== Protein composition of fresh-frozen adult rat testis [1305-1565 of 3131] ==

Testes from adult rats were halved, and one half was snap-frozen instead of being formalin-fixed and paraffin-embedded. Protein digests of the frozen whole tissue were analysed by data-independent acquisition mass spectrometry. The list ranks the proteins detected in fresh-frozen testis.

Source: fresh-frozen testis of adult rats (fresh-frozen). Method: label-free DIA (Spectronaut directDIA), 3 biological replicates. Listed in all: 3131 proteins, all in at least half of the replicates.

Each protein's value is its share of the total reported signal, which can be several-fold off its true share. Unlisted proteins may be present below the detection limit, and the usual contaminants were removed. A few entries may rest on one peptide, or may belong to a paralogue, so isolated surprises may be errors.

rank,symbol,protein_name,share (ppm)
1305,Psmd9,26S proteasome non-ATPase regulatory subunit 9,150
1306,Prmt5,Protein arginine N-methyltransferase 5,150
1307,Col14a1,Collagen alpha-1(XIV) chain,150
1308,Prps1,Ribose-phosphate pyrophosphokinase 1,150
1309,Dpysl5,Dihydropyrimidinase-related protein 5,150
1310,Capg,Macrophage-capping protein,150
1311,Upf1,Regulator of nonsense transcripts 1,150
1312,Syce1l,Synaptonemal complex central element protein 1-like,150
1313,Nipsnap2,Glioblastoma amplified sequence,150
1314,Ehd1,EH domain-containing protein 1,150
1315,Tpd52,Tumor protein D52,150
1316,Stoml2,"Stomatin-like protein 2, mitochondrial",150
1317,Spmip4,Sperm-associated microtubule inner protein 4,150
1318,Nmt2,Glycylpeptide N-tetradecanoyltransferase,150
1319,Jup,Junction plakoglobin,150
1320,Esd,S-formylglutathione hydrolase,150
1321,Pfas,Phosphoribosylformylglycinamidine synthase,150
1322,Sar1a,small monomeric GTPase,150
1323,Stk31,Serine threonine kinase 31,150
1324,Hspa1a/Hspa1b,Heat shock 70 kDa protein 1A,150
1325,Ociad1,OCIA domain-containing protein 1,150
1326,Btaf1,B-TFIID TATA-box binding protein associated factor 1,150
1327,Hnrnpll,Heterogeneous nuclear ribonucleoprotein L-like,150
1328,Igg-2a,Ig gamma-2A chain C region,150
1329,Mtdh,Protein LYRIC,150
1330,Anxa7,Annexin,150
1331,Aifm1,"Apoptosis-inducing factor 1, mitochondrial",150
1332,Nucb1,Nucleobindin-1,140
1333,Impdh2,Inosine-5'-monophosphate dehydrogenase 2,140
1334,Clic1,Chloride intracellular channel protein 1,140
1335,Gsto2,Glutathione S-transferase omega-2,140
1336,Abhd4,(Lyso)-N-acylphosphatidylethanolamine lipase,140
1337,Smu1,WD40 repeat-containing protein SMU1,140
1338,Pin1,,140
1339,Rps29,Small ribosomal subunit protein uS14,140
1340,Kng1,T-kininogen 2,140
1341,Chmp4b,Charged multivesicular body protein 4B,140
1342,Comt,Catechol O-methyltransferase,140
1343,Ptgr1,Prostaglandin reductase 1,140
1344,Parp1,Poly [ADP-ribose] polymerase 1,140
1345,Hnrnpul2,Heterogeneous nuclear ribonucleoprotein U-like 2,140
1346,Dynlt2b,Dynein light chain Tctex-type 2B,140
1347,Hdhd2,Haloacid dehalogenase-like hydrolase domain-containing protein 2,140
1348,Tars1,threonine--tRNA ligase,140
1349,Cox7c,"Cytochrome c oxidase subunit 7C, mitochondrial",140
1350,Hnrnpr,Heterogeneous nuclear ribonucleoprotein Q,140
1351,Eef1e1,,140
1352,Rer1,Protein RER1,140
1353,Iqgap1,IQ motif containing GTPase activating protein 1,140
1354,Ptgr2,Prostaglandin reductase 2,140
1355,Lsm6,U6 snRNA-associated Sm-like protein LSm6,140
1356,Dpp3,Dipeptidyl peptidase 3,140
1357,Eif3j,Eukaryotic translation initiation factor 3 subunit J,140
1358,Akr7a2,Aflatoxin B1 aldehyde reductase member 2,140
1359,Anp32e,Acidic leucine-rich nuclear phosphoprotein 32 family member E,140
1360,Nudt9,"ADP-ribose pyrophosphatase, mitochondrial",140
1361,Dnajb1,DnaJ heat shock protein family (Hsp40) member B1,140
1362,Ubqln1,Ubiquilin 1,140
1363,Maoa,Amine oxidase,140
1364,Eif2s3,"Eukaryotic translation initiation factor 2 subunit 3, X-linked",140
1365,Ndufb6,NADH dehydrogenase [ubiquinone] 1 beta subcomplex subunit 6,140
1366,Rab1b,Ras-related protein Rab-1B,140
1367,Mvp,Major vault protein,140
1368,Vps4b,vesicle-fusing ATPase,140
1369,Sult1a1,Sulfotransferase 1A1,140
1370,Pabpc6,Polyadenylate-binding protein,140
1371,Ap1m1,AP-1 complex subunit mu-1,140
1372,Kif3a,Kinesin-like protein,140
1373,Pfdn6,Prefoldin subunit 6,140
1374,Spaca1,Sperm acrosome associated 1,140
1375,Ap1g1,AP-1 complex subunit gamma,140
1376,Atp6v1f,V-type proton ATPase subunit F,140
1377,Pcbp3,Poly(rC) binding protein 3,140
1378,Rpia,ribose-5-phosphate isomerase,140
1379,Sncb,Beta-synuclein,140
1380,Xdh,Xanthine dehydrogenase/oxidase,140
1381,Sirt2,NAD-dependent protein deacetylase,140
1382,Cpq,Carboxypeptidase Q,140
1383,Pyroxd2,Pyridine nucleotide-disulfide oxidoreductase domain-containing protein 2,140
1384,Dpysl3,Dihydropyrimidinase-related protein 3,140
1385,Tdrd1,Tudor domain containing 1,140
1386,Tm9sf4,Transmembrane 9 superfamily member 4,140
1387,Cbr4,3-oxoacyl-[acyl-carrier-protein] reductase,140
1388,S100b,Protein S100-B,140
1389,Mrc1,Macrophage mannose receptor 1,140
1390,Top2a,DNA topoisomerase 2,140
1391,G6pdx,Glucose-6-phosphate 1-dehydrogenase,140
1392,Metap1,Methionine aminopeptidase,140
1393,Umps,,140
1394,Hdlbp,,140
1395,Apmap,Adipocyte plasma membrane-associated protein,140
1396,Ndufa5,NADH dehydrogenase [ubiquinone] 1 alpha subcomplex subunit 5,140
1397,Mtx2,Metaxin 2,140
1398,Chchd3,Coiled-coil-helix-coiled-coil-helix domain containing 3,140
1399,Stx12,Syntaxin-12,140
1400,Polr1c,,140
1401,Ssrp1,FACT complex subunit SSRP1,140
1402,Puf60,Poly(U)-binding-splicing factor PUF60,140
1403,Pdxdc1,Pyridoxal-dependent decarboxylase domain-containing protein 1,130
1404,Lrrc40,Leucine rich repeat containing 40,130
1405,Spmip6,Sperm microtubule inner protein 6,130
1406,Suclg2,"Succinate--CoA ligase [GDP-forming] subunit beta, mitochondrial",130
1407,Jpt1,Jupiter microtubule associated homolog 1,130
1408,Nipsnap1,Nipsnap homolog 1,130
1409,Dnajb4,DnaJ heat shock protein family (Hsp40) member B4,130
1410,Psme3,,130
1411,Srrm1,Serine and arginine repetitive matrix 1,130
1412,Ykt6,Synaptobrevin homolog YKT6,130
1413,Ift140,Intraflagellar transport protein 140 homolog,130
1414,Sh3gl2,Endophilin-A1,130
1415,Urod,Uroporphyrinogen decarboxylase,130
1416,Crym,Ketimine reductase mu-crystallin,130
1417,Ddah2,Putative hydrolase DDAH2,130
1418,Fyttd1,UAP56-interacting factor,130
1419,Ndufs7,,130
1420,Cfl2,Cofilin 2,130
1421,Arl6,ADP-ribosylation factor-like protein 6,130
1422,Dnal1,Dynein axonemal light chain 1,130
1423,Mogs,Mannosyl-oligosaccharide glucosidase,130
1424,Crisp2,Cysteine-rich secretory protein 2,130
1425,Napa,Alpha-soluble NSF attachment protein,130
1426,Edc4,Enhancer of mRNA-decapping protein 4,130
1427,Rab14,Ras-related protein Rab-14,130
1428,Mtnap1,Mitochondrial nucleoid associated protein 1,130
1429,Ctnnd1,Catenin delta 1,130
1430,Ndufs4,"NADH dehydrogenase [ubiquinone] iron-sulfur protein 4, mitochondrial",130
1431,Plin3,Perilipin,130
1432,Eif4g2,Eukaryotic translation initiation factor 4 gamma 2,130
1433,Ntpcr,"Nucleoside-triphosphatase, cancer-related",130
1434,Gpx1,Glutathione peroxidase 1,130
1435,LOC100910852,,130
1436,Dnaaf5,"Dynein, axonemal, assembly factor 5",130
1437,Rdx,Radixin,130
1438,Isoc1,Isochorismatase domain-containing protein 1,130
1439,Anxa3,Annexin A3,130
1440,Arpc1a,Actin-related protein 2/3 complex subunit 1A,130
1441,Atad1,Outer mitochondrial transmembrane helix translocase,130
1442,Stk25,non-specific serine/threonine protein kinase,130
1443,Tes,Testin,130
1444,Atp6v1e1,ATPase H+ transporting V1 subunit E1,130
1445,Oxct1,"Succinyl-CoA:3-ketoacid coenzyme A transferase 1, mitochondrial",130
1446,Ipo7,Importin 7,130
1447,Shmt1,Serine hydroxymethyltransferase,130
1448,Snx6,Sorting nexin,130
1449,Ddx42,ATP-dependent RNA helicase DDX42,130
1450,Cnbp,CCHC-type zinc finger nucleic acid binding protein,130
1451,Tln2,Talin 2,130
1452,Eif3e,Eukaryotic translation initiation factor 3 subunit E,130
1453,Kpna2,Importin subunit alpha,130
1454,Dnajc11,DnaJ homolog subfamily C member 11,130
1455,Ppp5c,Serine/threonine-protein phosphatase 5,130
1456,Arpc5,Actin-related protein 2/3 complex subunit 5,130
1457,Tbc1d15,"TBC1 domain family, member 15",130
1458,Rps4x-ps13,Small ribosomal subunit protein eS4,130
1459,Napg,Gamma-soluble NSF attachment protein,130
1460,Gstt2,Glutathione S-transferase theta-2,130
1461,Tm9sf3,Transmembrane 9 superfamily member,130
1462,Eif2b2,Translation initiation factor eIF2B subunit beta,130
1463,Ap2s1,AP-2 complex subunit sigma,130
1464,Septin6,Septin,130
1465,Ambp,Protein AMBP,130
1466,Timm44,Mitochondrial import inner membrane translocase subunit TIM44,130
1467,Ap2a1,AP-2 complex subunit alpha,130
1468,Pla2g6,85/88 kDa calcium-independent phospholipase A2,130
1469,Lamc1,Laminin subunit gamma-1,130
1470,Atp6v1g1,V-type proton ATPase subunit G,130
1471,Bag2,BAG family molecular chaperone regulator 2,130
1472,Zyx,Zyxin,130
1473,Sdf2l1,Stromal cell-derived factor 2-like 1,130
1474,Mcat,Malonyl-CoA-acyl carrier protein transacylase,130
1475,Acy1a,Aminoacylase-1A,130
1476,Ybx3,Y-box-binding protein 3,130
1477,Ahsa1,Activator of 90 kDa heat shock protein ATPase homolog 1,130
1478,Myl12b,Myosin regulatory light chain 12B,130
1479,Dpysl4,Dihydropyrimidinase-related protein 4,130
1480,Pcm1,Pericentriolar material 1,130
1481,Kif3b,Kinesin-like protein,130
1482,Cald1,Caldesmon 1,130
1483,Eci1,"Enoyl-CoA delta isomerase 1, mitochondrial",130
1484,Alpl,"Alkaline phosphatase, tissue-nonspecific isozyme",130
1485,Agpat3,1-acylglycerol-3-phosphate O-acyltransferase 3,130
1486,Ift22,Intraflagellar transport protein 22 homolog,130
1487,Hmgn5,High mobility group nucleosome-binding domain-containing protein 5,130
1488,Cryz,Quinone oxidoreductase,130
1489,Gsk3a,Glycogen synthase kinase-3 alpha,130
1490,Bcap29,B-cell receptor-associated protein,130
1491,Pgm2,Phosphoglucomutase 2,130
1492,Q66H24,Uncharacterized protein C9orf40 homolog,130
1493,Aox3,aldehyde oxidase,130
1494,Ndufs5,NADH dehydrogenase [ubiquinone] iron-sulfur protein 5,130
1495,Asl,Argininosuccinate lyase,130
1496,Mt-nd5,NADH-ubiquinone oxidoreductase chain 5,130
1497,Qars1,Glutamine--tRNA ligase,120
1498,Gcdh,"Glutaryl-CoA dehydrogenase, mitochondrial",120
1499,Nmt1,Glycylpeptide N-tetradecanoyltransferase 1,120
1500,Rbx1,cullin-RING-type E3 NEDD8 transferase,120
1501,Sec62,Translocation protein SEC62,120
1502,Itih4,Inter-alpha-trypsin inhibitor heavy chain 4,120
1503,Mat2a,S-adenosylmethionine synthase,120
1504,Cimip4,Ciliary microtubule inner protein 4,120
1505,Tdrkh,Tudor and KH domain containing,120
1506,Sf3b1,Splicing factor 3B subunit 1,120
1507,Hnrnpk,Heterogeneous nuclear ribonucleoprotein K,120
1508,Nudt3,Diphosphoinositol polyphosphate phosphohydrolase 1,120
1509,Blvra,Biliverdin reductase A,120
1510,Flnb,Filamin B,120
1511,Gpc4,Glypican 4,120
1512,Nomo1,Nodal modulator 1,120
1513,Ppm1b,Protein phosphatase 1B,120
1514,Dctn1,Dynactin subunit 1,120
1515,Hnrnph3,Heterogeneous nuclear ribonucleoprotein H3,120
1516,Mvd,Diphosphomevalonate decarboxylase,120
1517,RSA-14-44,,120
1518,Knstrn,Small kinetochore-associated protein,120
1519,Atp1b1,Sodium/potassium-transporting ATPase subunit beta-1,120
1520,Atl1,Atlastin-1,120
1521,Ndufs6,"NADH dehydrogenase [ubiquinone] iron-sulfur protein 6, mitochondrial",120
1522,Naa50,N-alpha-acetyltransferase 50,120
1523,Map2k4,Dual specificity mitogen-activated protein kinase kinase 4,120
1524,Cadm1,Cell adhesion molecule 1,120
1525,Pdlim1,PDZ and LIM domain protein 1,120
1526,Hsd3b1,3 beta-hydroxysteroid dehydrogenase/Delta 5-->4-isomerase type 1,120
1527,Dync2h1,Cytoplasmic dynein 2 heavy chain 1,120
1528,Aimp2,Aminoacyl tRNA synthase complex-interacting multifunctional protein 2,120
1529,Gss,Glutathione synthetase,120
1530,Memo1,Protein MEMO1,120
1531,Gpd1l,Glycerol-3-phosphate dehydrogenase [NAD(+)],120
1532,Kif5b,Kinesin-1 heavy chain,120
1533,Guk1,Guanylate kinase,120
1534,Ppil1,Peptidyl-prolyl cis-trans isomerase,120
1535,Add3,Gamma-adducin,120
1536,Vps29,Vacuolar protein sorting-associated protein 29,120
1537,Ralb,Ras-related protein Ral-B,120
1538,Lancl2,LanC-like protein 2,120
1539,Dhcr7,7-dehydrocholesterol reductase,120
1540,Otub2,ubiquitinyl hydrolase 1,120
1541,1700013G24Rikl,RIKEN cDNA 1700013G24 gene like,120
1542,Eif4g3,"Eukaryotic translation initiation factor 4 gamma, 3",120
1543,Sh3d21,SH3 domain containing 21,120
1544,Arf6,ADP-ribosylation factor 6,120
1545,Plrg1,Pleiotropic regulator 1,120
1546,Cmas,N-acylneuraminate cytidylyltransferase,120
1547,Ndufa9,"NADH dehydrogenase [ubiquinone] 1 alpha subcomplex subunit 9, mitochondrial",120
1548,Hrg,Histidine-rich glycoprotein,120
1549,Col15a1,Collagen type XV alpha 1 chain,120
1550,Pmpca,Mitochondrial-processing peptidase subunit alpha,120
1551,Rab4a,Ras-related protein Rab-4A,120
1552,C1qbp,"Complement component 1 Q subcomponent-binding protein, mitochondrial",120
1553,Vps26a,Vacuolar protein sorting-associated protein 26A,120
1554,Pgrmc2,Membrane-associated progesterone receptor component 2,120
1555,Rbm25l1,RNA binding motif protein 25-like 1,120
1556,Hpcal1,Hippocalcin-like protein 1,120
1557,Acaca,Acetyl-CoA carboxylase 1,120
1558,Hras,GTPase HRas,120
1559,Gart,Trifunctional purine biosynthetic protein adenosine-3,120
1560,Ankrd28,Ankyrin repeat domain 28,120
1561,Afg3l2,AFG3 like matrix AAA peptidase subunit 2,120
1562,Cops7a,COP9 signalosome subunit 7A,120
1563,Nup62,Nuclear pore glycoprotein p62,120
1564,Tdrd7,Tudor domain-containing protein 7,120
1565,Sec23ip,SEC23-interacting protein,120